## Mitogen-activated protein kinase 3 (MAPK3), Homo sapiens (entries 1 to 229 of 917)

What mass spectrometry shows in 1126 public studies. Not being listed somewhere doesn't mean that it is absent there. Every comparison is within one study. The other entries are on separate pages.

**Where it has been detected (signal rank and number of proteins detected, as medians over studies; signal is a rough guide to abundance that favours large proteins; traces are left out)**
  middle temporal gyrus	#56 of 3200 (1 study)
  sensorimotor cortex	#92 of 3200 (1 study)
  medulla oblongata	#160 of 2900 (1 study)
  temporal lobe	#240 of 3800 (1 study)
  perirhinal cortex	#320 of 4900 (1 study)
  LGG275 astrocytoma cells	#350 of 5300 (1 study)
  intestine	#250 of 2600 (1 study)
  parietal cortex	#300 of 3700 (1 study)
  LPS141 cells	#410 of 6600 (1 study)
  3D bone model	#340 of 3300 (1 study)
  colon goblet cells	#490 of 6800 (1 study)
  retina	#380 of 4100 (2 studies, 360 to 400)
  pancreatic neuroendocrine neoplasm	#510 of 7000 (1 study)
  occipital cortex	#400 of 3800 (1 study)
  entorhinal cortex	#480 of 4800 (1 study)
  brainstem	#440 of 4000 (1 study)
  iPSC-derived astrocytes (Homo sapiens with JC polyomavirus)	#620 of 7600 (1 study)
  ReN-derived astrocytes	#360 of 2300 (1 study)
  brain microvascular endothelial cells	#520 of 4900 (5 studies, 460 to 1200)
  bronchoalveolar lavage fluid	#510 of 4600 (1 study)
  olfactory bulb	#410 of 3000 (2 studies, 330 to 500)
  dentate gyrus	#520 of 4900 (1 study)
  CA1 region of hippocampus	#550 of 5300 (1 study)
  tumor	#600 of 6200 (1 study)
  Flp-In 293 cells	#680 of 7700 (1 study)
  temporal cortex	#560 of 4800 (2 studies, 430 to 680)
  cerebral cortex	#610 of 5500 (5 studies, 440 to 1400)
  internal thoracic artery endothelial cells	#450 of 3000 (1 study)
  hippocampus	#540 of 4100 (4 studies, 420 to 570)
  transplanted colon organoids	#580 of 4700 (1 study)
  synovial fibroblasts	#660 of 6000 (1 study)
  kidney endothelial cells	#790 of 8500 (1 study)
  pancreatic stroma	#630 of 5300 (1 study)
  astrocytes	#540 of 4000 (3 studies, 490 to 2000)
  lens	#260 of 880 (2 studies, 190 to 320)
  brain	#580 of 4500 (4 studies, 310 to 1300)
  lung endothelial cells	#800 of 8500 (1 study)
  frontal cortex	#520 of 3500 (6 studies, 270 to 730)
  gingival fibroblasts (Homo sapiens with Human alphaherpesvirus 1)	#630 of 5200 (1 study)
  cardiac endothelial cells	#810 of 8400 (1 study)
  OECM-1 cells	#720 of 6700 (1 study)
  blood outgrowth endothelial cells	#820 of 8300 (1 study)
  substantia nigra	#510 of 3200 (4 studies, 420 to 600)
  LX-2 cells	#770 of 7300 (2 studies, 730 to 820)
  liver endothelial cells	#840 of 8400 (1 study)
  brain organoids (Homo sapiens with Oropouche virus)	#660 of 5200 (1 study)
  placenta barrier model	#770 of 7000 (1 study)
  LS1034 cells	#830 of 7900 (1 study)
  ABC-1 cells	#550 of 3300 (1 study)
  brain endothelial cells	#890 of 8500 (1 study)
  lymphoma cell lines	#920 of 9100 (1 study)
  osteoblasts	#820 of 7100 (1 study)
  pheochromocytoma cells	#600 of 3600 (1 study)
  endothelial colony forming cells	#910 of 8300 (1 study)
  jejunal mucosa	#800 of 6400 (1 study)
  mammary epithelial and breast cancer cell lines	#680 of 4300 (1 study)
  myotubes	#740 of 4800 (1 study)
  HFFF2 cells	#870 of 6700 (1 study)
  white matter	#490 of 2000 (6 studies, 320 to 990)
  aortic valve	#670 of 3800 (1 study)
  intestinal epithelial cell monolayers	#810 of 5500 (1 study)
  glioblastoma cells	#920 of 6800 (4 studies, 500 to 3200)
  anterior lens capsule	#830 of 5500 (1 study)
  prostate cancer organoids	#950 of 7100 (1 study)
  SNU-387 cells	#910 of 6300 (2 studies, 23 to 1800)
  adrenal gland	#910 of 6300 (3 studies, 230 to 2300)
  Purkinje cells	#680 of 3400 (1 study)
  BJ fibroblasts	#580 of 2500 (1 study)
  sural nerve	#360 of 920 (1 study)
  prefrontal cortex	#480 of 1600 (3 studies, 390 to 1800)
  dorsolateral prefrontal cortex	#640 of 2800 (1 study)
  CD8+ CAR-T cells	#970 of 6400 (1 study)
  skeletal muscle myotubes	#710 of 3400 (2 studies, 470 to 960)
  articular chondrocytes	#1000 of 7200 (1 study)
  pleura	#920 of 5500 (1 study)
  jejunal enterocytes	#980 of 6200 (1 study)
  IMR-90 cells	#1100 of 7500 (1 study)
  small intestine epithelium	#380 of 890 (1 study)
  bone marrow mesenchymal stem cells	#800 of 4000 (3 studies, 780 to 1500)
  iPSC-derived dopaminergic neurons	#1200 of 8800 (1 study)
  thoracic aorta	#1100 of 6800 (1 study)
  myospheres	#640 of 2500 (1 study)
  MD55A3 cells	#1200 of 7700 (1 study)
  blood neutrophils	#840 of 4000 (6 studies, 490 to 1500)
  rectal cancer	#840 of 4000 (1 study)
  breast tumor	#860 of 4100 (7 studies, 680 to 1200)
  intestinal organoid monolayers (Homo sapiens with microbial community)	#1100 of 6300 (1 study)
  head and neck squamous cell carcinoma tumor	#1300 of 9200 (1 study)
  jejunal enteroids	#1100 of 6700 (1 study)
  cerebellum	#830 of 3700 (5 studies, 380 to 970)
  OV81.2 cells	#1200 of 7200 (1 study)
  umbilical vein endothelial cells	#1000 of 5400 (5 studies, 860 to 1300)
  neuroepithelial stem cells	#780 of 3200 (1 study)
  seminal vesicle	#590 of 1800 (1 study)
  skin organoid epidermis	#1200 of 7100 (1 study)
  aortic endothelial cells	#1100 of 6100 (2 studies, 780 to 1400)
  enteroids	#1100 of 6300 (1 study)
  colorectal adenoma	#1000 of 5200 (2 studies, 920 to 1100)
  glioblastoma tumor	#790 of 3100 (1 study)
  coronary artery endothelial cells	#780 of 3100 (3 studies, 670 to 1000)
  coronary artery smooth muscle cells	#850 of 3600 (2 studies, 750 to 950)
  organotypic epidermis	#1200 of 6700 (1 study)
  differentiated neurons	#810 of 3200 (1 study)
  premotor cortex	#870 of 3700 (1 study)
  MAST109 cells	#1300 of 8700 (1 study)
  bile duct	#980 of 4600 (1 study)
  colorectal cancer organoids	#1100 of 6200 (3 studies, 790 to 2100)
  tonsil	#880 of 3600 (2 studies, 840 to 910)
  tear fluid	#760 of 2700 (6 studies, 290 to 870)
  amygdala	#620 of 1700 (1 study)
  mobilized peripheral blood CD34+ cells	#1400 of 8300 (1 study)
  HUVEC	#1200 of 6300 (6 studies, 710 to 1400)
  ileum	#900 of 3500 (1 study)
  dermal fibroblasts	#1100 of 5700 (9 studies, middle half 1000 to 1700)
  Panc 10.05 cells	#1100 of 5500 (1 study)
  RERF-LC-KJ cells	#870 of 3300 (1 study)
  medulloblastoma tumor	#1400 of 8300 (1 study)
  placental villi	#880 of 3200 (1 study)
  KCNR cells	#1500 of 8700 (1 study)
  ocular surface	#620 of 1600 (1 study)
  MRC-5 cells (Homo sapiens with Simian adenovirus Y25 with Severe acute respiratory syndrome coronavirus 2)	#1200 of 5900 (1 study)
  ileal surface epithelium	#520 of 1100 (1 study)
  melanoma	#1400 of 7300 (3 studies, 630 to 1900)
  KURAMOCHI cells	#1100 of 5100 (1 study)
  cultured adipocytes	#1200 of 6000 (1 study)
  thyroid gland	#1000 of 4000 (3 studies, 940 to 2300)
  iPSC-derived midbrain dopaminergic neurons	#1300 of 6800 (2 studies, 1100 to 1600)
  nasal mucosa	#1000 of 4000 (1 study)
  HEK293 Flp-In cells	#1500 of 8400 (1 study)
  colon	#1100 of 4300 (9 studies, middle half 890 to 1200)
  cardiac microtissue	#930 of 3300 (1 study)
  Mast97 cells	#1500 of 8700 (1 study)
  visceral adipose tissue	#770 of 2300 (3 studies, 650 to 1200)
  bone marrow stromal cells	#860 of 2800 (2 studies)
  cancer-associated fibroblasts	#1300 of 6700 (2 studies, 300 to 2400)
  ovary	#980 of 3600 (2 studies, 780 to 1200)
  glomerulus	#610 of 1400 (4 studies, 340 to 1100)
  iPSC-derived microglia	#1100 of 4800 (4 studies, 640 to 1800)
  HFFF2 cells (Homo sapiens with Human betaherpesvirus 5)	#1400 of 6800 (1 study)
  infrarenal aorta	#800 of 2300 (1 study)
  OPM-2 cells	#1500 of 8100 (1 study)
  induced neurons	#1400 of 6700 (4 studies, 540 to 2500)
  myoblasts (Homo sapiens with Zika virus)	#950 of 3300 (1 study)
  exocrine pancreas parenchyma	#1300 of 5900 (1 study)
  cortical organoids	#1200 of 4900 (4 studies, 910 to 1300)
  bone marrow mesenchymal stromal cells	#1200 of 4800 (2 studies, 990 to 1300)
  meninges	#880 of 2800 (2 studies, 690 to 1100)
  MCF-7 cells	#1100 of 4600 (30 studies, middle half 910 to 1500)
  CD4+ CAR-T cells	#1200 of 5100 (1 study)
  liver sinusoidal endothelial cells	#1400 of 6800 (1 study)
  mural thrombus	#700 of 1700 (1 study)
  anus	#860 of 2600 (1 study)
  dental pulp stem cells	#1100 of 4400 (1 study)
  stem cell-derived cardiomyocyte aggregates	#1100 of 4000 (1 study)
  leukemic stem/progenitor cells	#1500 of 7800 (1 study)
  dermal lymphatic endothelial cells	#1200 of 4600 (1 study)
  myoblasts	#990 of 3400 (1 study)
  U-87 MG cells	#1200 of 5200 (4 studies, 23 to 3100)
  prostate	#1200 of 4700 (2 studies, 710 to 1600)
  BT-474 cells	#1300 of 5800 (4 studies, 940 to 2700)
  UPMM2 cells	#940 of 3000 (1 study)
  ovarian tumor	#1500 of 7300 (3 studies, 1400 to 2100)
  cardiac fibroblasts	#970 of 3200 (2 studies, 900 to 1000)
  BJ-5ta cells	#1400 of 6400 (1 study)
  ventricular zone	#880 of 2600 (1 study)
  colon organoids	#1000 of 3300 (3 studies, 850 to 2100)
  carotid atherosclerotic plaque	#950 of 3000 (2 studies, 810 to 1100)
  cartilage chondrocytes	#960 of 3100 (1 study)
  TT cells	#1600 of 8100 (1 study)
  placental villi (Homo sapiens with Zika virus)	#990 of 3200 (1 study)
  right atrium	#1300 of 5200 (2 studies, 800 to 1700)
  colon mucosa	#1100 of 3700 (4 studies)
  meibomian gland carcinoma cells	#1100 of 3800 (1 study)
  CD4+CCR6+ T cells	#1200 of 5000 (1 study)
  QBI-293 cells	#1500 of 7000 (1 study)
  HepAD38 cells	#1200 of 4400 (1 study)
  HEK293A cells	#1200 of 4400 (1 study)
  liver metastasis	#1500 of 7000 (1 study)
  duodenum	#610 of 1200 (1 study)
  terminal ileum	#700 of 1500 (1 study)
  pancreatic tumor	#1300 of 5100 (4 studies, 1100 to 3000)
  VL-17A cells	#1400 of 6100 (1 study)
  AGS cells	#1300 of 5300 (3 studies, 1300 to 1400)
  LP-1 cells	#1700 of 8100 (1 study)
  paraganglioma	#1100 of 3500 (1 study)
  aortic smooth muscle cells	#1300 of 5300 (1 study)
  patient-derived tumoroids	#1500 of 6600 (1 study)
  MNT-1 cells	#1400 of 5800 (2 studies, 1300 to 1500)
  MCF7-TR cells	#1000 of 3100 (1 study)
  endothelial cells	#960 of 2700 (2 studies, 520 to 1400)
  SW1463 cells	#1700 of 8600 (1 study)
  melanoma tumor	#980 of 2700 (1 study)
  EBC-1 cells	#1600 of 7100 (1 study)
  glomeruli	#750 of 1600 (3 studies, 240 to 1000)
  DU145 cells	#1500 of 6200 (2 studies)
  Expi293F cells	#1100 of 3400 (1 study)
  trigeminal ganglion	#900 of 2300 (1 study)
  CaOV3 cells	#1300 of 5000 (1 study)
  seminal plasma	#530 of 780 (1 study)
  esophagus	#1100 of 3400 (5 studies, 780 to 1300)
  subcutaneous adipose tissue	#1100 of 3100 (4 studies, 810 to 1300)
  stratum corneum	#1100 of 3500 (1 study)
  telencephalic organoids	#1500 of 5900 (1 study)
  medulloblastoma	#1700 of 7700 (2 studies, 1400 to 2000)
  bone marrow mesenchymal progenitor cells	#1100 of 3500 (1 study)
  HFFF-TERT fibroblasts (Homo sapiens with Human betaherpesvirus 5)	#1600 of 7000 (2 studies)
  temporal artery	#1300 of 4200 (1 study)
  iPSC-derived cortical neurons	#1400 of 5500 (2 studies, 1300 to 1500)
  pluripotent stem cells	#1500 of 5600 (1 study)
  microglia	#1600 of 7200 (1 study)
  spleen	#1100 of 3200 (1 study)
  endometrium	#1200 of 4000 (1 study)
  adrenal medulla	#960 of 2400 (1 study)
  breast	#1300 of 4200 (4 studies, 740 to 1500)
  pancreas	#1600 of 6200 (3 studies, 900 to 1900)
  double-positive cells	#1500 of 5800 (1 study)
  midbrain organoids	#1300 of 4400 (2 studies, 920 to 1700)
  kidney tubules	#1400 of 5000 (1 study)
  high-grade glioma	#1200 of 3500 (2 studies, 1100 to 1300)
  Calu-3 cells (Homo sapiens with Severe acute respiratory syndrome coronavirus 2)	#1700 of 7400 (4 studies, 1200 to 2700)
  dermis	#1000 of 2500 (2 studies, 880 to 1100)
  neurons	#1500 of 5800 (1 study)
  UPMM3 cells	#1100 of 3200 (1 study)
  proximal colon	#800 of 1600 (1 study)
  ARPE-19 cells	#1600 of 6600 (2 studies, 1200 to 2100)
  HFFF-TERT fibroblasts	#1700 of 6900 (2 studies, 1400 to 2000)
  epidermis	#1000 of 2400 (2 studies, 760 to 1300)
  pancreatic islets	#1600 of 5800 (2 studies, 1400 to 1700)
  cortical plate	#1000 of 2600 (1 study)